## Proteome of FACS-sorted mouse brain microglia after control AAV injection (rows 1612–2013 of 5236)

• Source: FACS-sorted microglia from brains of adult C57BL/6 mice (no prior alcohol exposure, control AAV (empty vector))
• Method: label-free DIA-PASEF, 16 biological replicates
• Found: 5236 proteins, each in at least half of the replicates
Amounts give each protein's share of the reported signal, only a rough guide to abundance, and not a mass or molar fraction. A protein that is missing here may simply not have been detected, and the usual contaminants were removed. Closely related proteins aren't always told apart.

| gene name | protein id | amount (ppm) |
| --- | --- | --- |
| Hebp1 | Q9R257 | 99 |
| Slc25a22 | Q9D6M3 | 99 |
| Dcaf7 | P61963 | 99 |
| Uchl5 | Q9WUP7 | 99 |
| Map7d1 | A2AJI0 | 99 |
| Ncstn | P57716 | 99 |
| Thoc6 | Q5U4D9 | 98 |
| Bid | P70444 | 98 |
| Smu1 | Q3UKJ7 | 98 |
| Sap30l | Q5SQF8 | 98 |
| Fen1 | P39749 | 97 |
| Trnt1 | Q8K1J6 | 97 |
| Gusb | P12265 | 97 |
| Ap2a1 | P17426 | 97 |
| Thyn1 | Q91YJ3 | 97 |
| Nop56 | Q9D6Z1 | 97 |
| Cd2bp2 | Q9CWK3 | 97 |
| Tm9sf2 | P58021 | 97 |
| Ncbp2 | Q9CQ49 | 97 |
| Copb2 | O55029 | 97 |
| Eri3 | Q8C460 | 97 |
| Babam1 | Q3UI43 | 96 |
| Actn1 | Q7TPR4 | 96 |
| Nup35 | Q8R4R6 | 96 |
| Syap1 | Q9D5V6 | 96 |
| Zfr | O88532 | 96 |
| Ppm1h | Q3UYC0 | 96 |
| Pals2 | Q9JLB0 | 96 |
| Faf2 | Q3TDN2 | 96 |
| Polr2a | P08775 | 96 |
| Ufl1 | Q8CCJ3 | 96 |
| Lrrc47 | Q505F5 | 95 |
| Nsun2 | Q1HFZ0 | 95 |
| Hibch | Q8QZS1 | 95 |
| Pelp1 | Q9DBD5 | 95 |
| Hspa2 | P17156 | 95 |
| Pkn1 | P70268 | 95 |
| Farsa | Q8C0C7 | 95 |
| Tra2a | Q6PFR5 | 95 |
| Safb | D3YXK2 | 95 |
| Eif2s2 | Q99L45 | 95 |
| Plcg2 | Q8CIH5 | 94 |
| Gnpda2 | Q9CRC9 | 94 |
| Ifi35 | Q9D8C4 | 94 |
| Dad1 | P61804 | 94 |
| Btf3 | Q64152 | 94 |
| Pik3ap1 | Q9EQ32 | 94 |
| Mafg | O54790 | 94 |
| Vars1 | Q9Z1Q9 | 94 |
| Vbp1 | P61759 | 94 |
| Capns1 | O88456 | 94 |
| Steep1 | Q8VDP2 | 94 |
| Zmynd8 | Q3U1M7 | 94 |
| Akr7a2 | Q8CG76 | 94 |
| Msrb2 | Q78J03 | 94 |
| Ndufb4 | Q9CQC7 | 94 |
| Nasp | Q99MD9 | 94 |
| Nipbl | Q6KCD5 | 94 |
| Casp1 | P29452 | 94 |
| Rnf20 | Q5DTM8 | 94 |
| Crocc | Q8CJ40 | 93 |
| Galk1 | Q9R0N0 | 93 |
| Lyrm4 | Q8K215 | 93 |
| Bsdc1 | Q80Y55 | 93 |
| Ldah | Q8BVA5 | 93 |
| Gamt | O35969 | 93 |
| Gorasp2 | Q99JX3 | 93 |
| Tpt1 | P63028 | 93 |
| Gars1 | Q9CZD3 | 93 |
| Apoo | Q9DCZ4 | 93 |
| Ppm1f | Q8CGA0 | 92 |
| Emc7 | Q9EP72 | 92 |
| Babam2 | Q8K3W0 | 92 |
| Rbm42 | Q91V81 | 92 |
| Alox5 | P48999 | 92 |
| Ddah1 | Q9CWS0 | 92 |
| Chlsn | A0A0G2JEY4 | 92 |
| Tmx1 | Q8VBT0 | 92 |
| Tacc1 | Q6Y685 | 92 |
| Atl3 | Q91YH5 | 92 |
| Itm2b | O89051 | 92 |
| Prorsd1 | Q9D820 | 92 |
| Ppp5c | Q60676 | 92 |
| Clasp2 | Q8BRT1 | 92 |
| Poldip3 | Q8BG81 | 91 |
| Ndufs6 | P52503 | 91 |
| Cmtr1 | Q9DBC3 | 91 |
| Fyb1 | O35601 | 91 |
| Coq9 | Q8K1Z0 | 91 |
| Atp6v0a1 | Q9Z1G4 | 91 |
| Galm | Q8K157 | 91 |
| Fnbp1 | Q80TY0 | 91 |
| Metap2 | O08663 | 91 |
| Cstf1 | Q99LC2 | 91 |
| Nup155 | Q99P88 | 90 |
| Dctn3 | Q9Z0Y1 | 90 |
| Vps36 | Q91XD6 | 90 |
| Eif3g | Q9Z1D1 | 90 |
| Nudt16l1 | Q8VHN8 | 90 |
| Jpt2 | Q6PGH2 | 90 |
| Iscu | Q9D7P6 | 90 |
| Gstk1 | Q9DCM2 | 90 |
| Mybbp1a | Q7TPV4 | 90 |
| Ifngr1 | P15261 | 90 |
| Derpc | P0CG14 | 90 |
| Nolc1 | E9Q5C9 | 90 |
| QNG1 | G3X8U3 | 90 |
| Nr3c1 | P06537 | 90 |
| Rer1 | Q9CQU3 | 90 |
| Thoc2 | B1AZI6 | 90 |
| Sdhd | Q9CXV1 | 90 |
| Olfml3 | Q8BK62 | 90 |
| Zc3h15 | Q3TIV5 | 89 |
| Vti1b | O88384 | 89 |
| Parvg | Q9ERD8 | 89 |
| Eif4b | Q8BGD9 | 89 |
| Nup133 | Q8R0G9 | 89 |
| Csde1 | Q91W50 | 89 |
| Atad1 | Q9D5T0 | 89 |
| Poglut1 | Q8BYB9 | 89 |
| Rpl24 | Q8BP67 | 89 |
| Eprs1 | Q8CGC7 | 89 |
| Atp1b3 | P97370 | 89 |
| Tmem30a | Q8VEK0 | 89 |
| Sfxn3 | Q91V61 | 88 |
| Txnrd1 | Q9JMH6 | 88 |
| Thumpd1 | Q99J36 | 88 |
| Ctcf | Q61164 | 88 |
| Slc25a1 | Q8JZU2 | 88 |
| Rbm26 | Q6NZN0 | 88 |
| Rilpl1 | Q9JJC6 | 88 |
| Ago1 | Q8CJG1 | 88 |
| Prxl2b | Q9DB60 | 88 |
| Rab3a | P63011 | 88 |
| Ccdc93 | Q7TQK5 | 88 |
| Zmpste24 | Q80W54 | 88 |
| Mrpl12 | Q9DB15 | 88 |
| Septin11 | Q8C1B7 | 87 |
| Znf512 | Q69Z99 | 87 |
| Macrod1 | Q922B1 | 87 |
| Pigs | Q6PD26 | 87 |
| Txnl4a | P83877 | 87 |
| Stk10 | O55098 | 87 |
| Rcn2 | Q8BP92 | 87 |
| Pds5b | Q4VA53 | 87 |
| Umps | P13439 | 87 |
| Ankrd44 | B2RXR6 | 87 |
| Washc1 | Q8VDD8 | 87 |
| Isoc1 | Q91V64 | 87 |
| Stim1 | P70302 | 87 |
| Slc12a2 | P55012 | 87 |
| Nop53 | Q8BK35 | 87 |
| Isg15 | Q64339 | 87 |
| Engase | Q8BX80 | 87 |
| Cdk19 | Q8BWD8 | 87 |
| Pdia5 | Q921X9 | 87 |
| Camk1d | Q8BW96 | 87 |
| Nup107 | Q8BH74 | 87 |
| Dnajc9 | Q91WN1 | 87 |
| Bola2 | Q8BGS2 | 86 |
| Pfas | Q5SUR0 | 86 |
| Cdk11b | P24788 | 86 |
| Fahd2a | Q3TC72 | 86 |
| Cab39 | Q06138 | 86 |
| Rpl10 | Q6ZWV3 | 86 |
| Spcs1 | Q9D958 | 86 |
| Psmd3 | P14685 | 86 |
| Eps15l1 | Q60902 | 86 |
| Ptk2 | P34152 | 86 |
| Brox | Q8K2Q7 | 86 |
| Cpsf2 | O35218 | 86 |
| Fndc3a | Q8BX90 | 86 |
| Cdk5rap3 | Q99LM2 | 86 |
| Gyg1 | Q9R062 | 86 |
| Gclc | P97494 | 85 |
| Stag2 | O35638 | 85 |
| Cstf3 | Q99LI7 | 85 |
| Amdhd2 | Q8JZV7 | 85 |
| Cisd1 | Q91WS0 | 85 |
| Eif4g3 | Q80XI3 | 85 |
| Mafb | P54841 | 85 |
| Slc12a9 | Q99MR3 | 85 |
| Smarcb1 | Q9Z0H3 | 85 |
| Bod1l | E9Q6J5 | 85 |
| Srp14 | P16254 | 85 |
| Papola | Q61183 | 85 |
| Tmed5 | Q9CXE7 | 85 |
| Plpbp | Q9Z2Y8 | 85 |
| Sh3gl1 | Q62419 | 85 |
| Cops8 | Q8VBV7 | 84 |
| Sort1 | Q6PHU5 | 84 |
| Gls | D3Z7P3 | 84 |
| Bckdha | P50136 | 84 |
| Usp39 | Q3TIX9 | 84 |
| Hagh | Q99KB8 | 84 |
| Erap1 | Q9EQH2 | 84 |
| Ahcyl1 | Q80SW1 | 84 |
| Gatad2a | Q8CHY6 | 84 |
| Eif4g2 | Q62448 | 84 |
| Hs1bp3 | Q3TC93 | 84 |
| Pde3b | Q61409 | 84 |
| Zfpl1 | Q9DB43 | 84 |
| Aldh3a2 | P47740 | 84 |
| Cep170 | Q6A065 | 84 |
| Dnttip2 | Q8R2M2 | 84 |
| Sgsh | Q9EQ08 | 84 |
| Ppp1r8 | Q8R3G1 | 83 |
| Nup160 | Q9Z0W3 | 83 |
| Osgep | Q8BWU5 | 83 |
| Tom1 | O88746 | 83 |
| Adprs | Q8CG72 | 83 |
| Zc3h11a | Q6NZF1 | 83 |
| Cdv3 | Q4VAA2 | 83 |
| Alb | P07724 | 83 |
| Plrg1 | Q922V4 | 83 |
| Cryzl1 | Q921W4 | 83 |
| Stat1 | P42225 | 83 |
| Sec11c | Q9D8V7 | 83 |
| Commd3 | Q63829 | 83 |
| Rps6ka4 | Q9Z2B9 | 83 |
| Slc2a5 | Q9WV38 | 83 |
| Maoa | Q64133 | 83 |
| Nup50 | Q9JIH2 | 83 |
| Nop16 | Q9CPT5 | 83 |
| Ddx3x | Q62167 | 83 |
| Kpna6 | O35345 | 83 |
| Dnpep | Q9Z2W0 | 83 |
| Dhrs4 | Q99LB2 | 83 |
| Mpc1 | P63030 | 83 |
| Tmem33 | Q9CR67 | 82 |
| Ptp4a1 | Q63739 | 82 |
| Pcyt1a | P49586 | 82 |
| Cnrip1 | Q5M8N0 | 82 |
| Eif4g1 | Q6NZJ6 | 82 |
| Gnb1 | P62874 | 82 |
| Supt6h | Q62383 | 82 |
| Swi5 | Q8K3D3 | 82 |
| Acad9 | Q8JZN5 | 82 |
| Memo1 | Q91VH6 | 82 |
| Snx6 | Q6P8X1 | 82 |
| Pts | Q9R1Z7 | 82 |
| Scamp1 | Q8K021 | 82 |
| Baz1b | Q9Z277 | 82 |
| Cript | O70333 | 81 |
| Cers2 | Q924Z4 | 81 |
| Fhit | O89106 | 81 |
| Mccc1 | Q99MR8 | 81 |
| Sf3b5 | Q923D4 | 81 |
| Nup210 | Q9QY81 | 81 |
| Pou2f2 | Q00196 | 81 |
| Pfn2 | Q9JJV2 | 81 |
| Dync1li2 | Q6PDL0 | 81 |
| Tk2 | Q9R088 | 81 |
| Ensa | P60840 | 81 |
| Ppp1r21 | Q3TDD9 | 81 |
| Aga | Q64191 | 81 |
| Hsd17b10 | O08756 | 81 |
| Max | P28574 | 81 |
| Pcyt2 | Q922E4 | 80 |
| Eif3c | Q8R1B4 | 80 |
| Sipa1 | P46062 | 80 |
| Mmut | P16332 | 80 |
| Tm9sf3 | Q9ET30 | 80 |
| Pc | Q05920 | 80 |
| Cpe | Q00493 | 80 |
| Htatsf1 | Q8BGC0 | 80 |
| Snx9 | Q91VH2 | 80 |
| Hdac2 | P70288 | 80 |
| Rprd1a | Q8VDS4 | 80 |
| Taf10 | Q8K0H5 | 80 |
| Ptma | P26350 | 80 |
| Bag1 | Q60739 | 80 |
| Nup43 | P59235 | 80 |
| Micos13 | Q8R404 | 80 |
| Adrm1 | Q9JKV1 | 80 |
| Eea1 | Q8BL66 | 80 |
| Ap2s1 | P62743 | 80 |
| Stk24 | Q99KH8 | 79 |
| Dnajb6 | O54946 | 79 |
| Rsf1 | E9PWW9 | 79 |
| Ep300 | B2RWS6 | 79 |
| Lonp1 | Q8CGK3 | 79 |
| Lin7c | O88952 | 79 |
| Nmi | O35309 | 79 |
| Tollip | Q9QZ06 | 79 |
| Prpf4 | Q9DAW6 | 79 |
| Eif3h | Q91WK2 | 79 |
| Cdc73 | Q8JZM7 | 79 |
| Suox | Q8R086 | 79 |
| Ube2e3/Ube2e2 | P52483 | 79 |
| Dock10 | Q8BZN6 | 79 |
| Irf8 | P23611 | 78 |
| Nefm | P08553 | 78 |
| Emc2 | Q9CRD2 | 78 |
| Cdipt | Q8VDP6 | 78 |
| Nit1 | Q8VDK1 | 78 |
| Nagpa | Q8BJ48 | 78 |
| Polr2b | Q8CFI7 | 78 |
| Ap3b1 | Q9Z1T1 | 78 |
| Pdxdc1 | Q99K01 | 78 |
| Serpini1 | O35684 | 78 |
| Pgm1 | Q9D0F9 | 78 |
| Usp8 | Q80U87 | 78 |
| Arrb1 | Q8BWG8 | 78 |
| Nosip | Q9D6T0 | 78 |
| Ccdc12 | Q8R344 | 78 |
| Dbt | P53395 | 78 |
| Emc1 | Q8C7X2 | 78 |
| Cplx1 | P63040 | 77 |
| Aifm1 | Q9Z0X1 | 77 |
| Polr1c | P52432 | 77 |
| Flna | Q8BTM8 | 77 |
| Abcc3 | B2RX12 | 77 |
| Acot9 | Q9R0X4 | 77 |
| Zmat2 | Q9CPW7 | 77 |
| Gtf2b | P62915 | 77 |
| Thy1 | P01831 | 77 |
| Ighg1 | P01868 | 77 |
| Hibadh | Q99L13 | 77 |
| Prep | Q9QUR6 | 77 |
| Ppp6r1 | Q7TSI3 | 77 |
| Cutc | Q9D8X1 | 77 |
| Prrc1 | Q3UPH1 | 77 |
| Ythdf3 | Q8BYK6 | 77 |
| Paox | Q8C0L6 | 77 |
| Swap70 | Q6A028 | 77 |
| Uba5 | Q8VE47 | 77 |
| Clpp | O88696 | 76 |
| Sec24c | A0A286YDI8 | 76 |
| Thumpd3 | P97770 | 76 |
| Stn1 | Q8K2X3 | 76 |
| Mog | Q61885 | 76 |
| Acad12 | D3Z7X0 | 76 |
| Crocc2 | F6XLV1 | 76 |
| Czib | Q8BHG2 | 76 |
| Tax1bp3 | Q9DBG9 | 76 |
| Commd6 | Q3V4B5 | 76 |
| Pgp | Q8CHP8 | 76 |
| FAM120A | Q6A0A9 | 76 |
| Ublcp1 | Q8BGR9 | 76 |
| Hba | P01942 | 76 |
| Ppp1r9b | Q6R891 | 76 |
| Mbd2 | Q9Z2E1 | 76 |
| Dis3 | Q9CSH3 | 76 |
| Arl6ip5 | Q8R5J9 | 76 |
| Acbd5 | Q5XG73 | 76 |
| Mavs | Q8VCF0 | 76 |
| Ints12 | Q9D168 | 75 |
| Dkc1 | Q9ESX5 | 75 |
| Rnf114 | Q9ET26 | 75 |
| Tmbim6 | Q9D2C7 | 75 |
| Rpl18a | P62717 | 75 |
| Ergic1 | Q9DC16 | 75 |
| Uba3 | Q8C878 | 75 |
| Ppm1a | P49443 | 75 |
| Enpp4 | Q8BTJ4 | 75 |
| Pyhin1 | Q8BV49 | 75 |
| Rpl35 | Q6ZWV7 | 75 |
| Cetn2 | Q9R1K9 | 75 |
| Actr1b | Q8R5C5 | 75 |
| Ptk2b | Q9QVP9 | 75 |
| Galns | Q571E4 | 75 |
| Arfgap1 | Q9EPJ9 | 75 |
| Btk | P35991 | 75 |
| Cops7a | Q9CZ04 | 75 |
| Ddx6 | P54823 | 75 |
| Pdk3 | Q922H2 | 74 |
| Znf385a | Q8VD12 | 74 |
| Nxf1 | Q99JX7 | 74 |
| Prkaa1 | Q5EG47 | 74 |
| Tomm20 | Q9DCC8 | 74 |
| Cic | Q924A2 | 74 |
| Bsg | P18572 | 74 |
| Lamc1 | P02468 | 74 |
| Rras2 | P62071 | 74 |
| Pygo2 | Q3V113 | 74 |
| Rcor1 | Q8CFE3 | 74 |
| Irf5 | P56477 | 74 |
| Cebpa | P53566 | 74 |
| Atg3 | Q9CPX6 | 74 |
| Ramac | Q9CQY2 | 74 |
| Gmppb | Q8BTZ7 | 74 |
| Znf652 | Q5DU09 | 74 |
| Rufy1 | Q8BIJ7 | 74 |
| Ubqln2 | Q9QZM0 | 74 |
| Ktn1 | Q61595 | 74 |
| Commd4 | Q9CQ02 | 73 |
| Casp6 | O08738 | 73 |
| Trmt6 | Q8CE96 | 73 |
| Znf148 | Q61624 | 73 |
| Apeh | Q8R146 | 73 |
| Mccc2 | Q3ULD5 | 73 |
| Tnfaip8 | Q921Z5 | 73 |
| Hpf1 | Q8CFE2 | 73 |
| Inip | Q3TXT3 | 73 |
| Isy1 | Q69ZQ2 | 73 |
| Timm50 | Q9D880 | 73 |
| Endod1 | Q8C522 | 73 |
| Fli1 | P26323 | 73 |
| Golgb1 | E9PVZ8 | 73 |
| Kgd4 | Q9CQX8 | 73 |
| Eml4 | Q3UMY5 | 73 |